A0A131XW16, putative golgin subfamily protein, Ixodes ricinus

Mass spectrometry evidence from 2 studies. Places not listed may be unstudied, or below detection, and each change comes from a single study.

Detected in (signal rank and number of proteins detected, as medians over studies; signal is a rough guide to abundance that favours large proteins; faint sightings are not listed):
* midgut  #270 of 430 (1 study)

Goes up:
* 6 days after detachment vs unfed [midgut of adult female Ixodes ricinus ticks]: 3.3x (n=3)
* 11 days after detachment vs unfed [midgut of adult female Ixodes ricinus ticks]: 6.5x (n=3)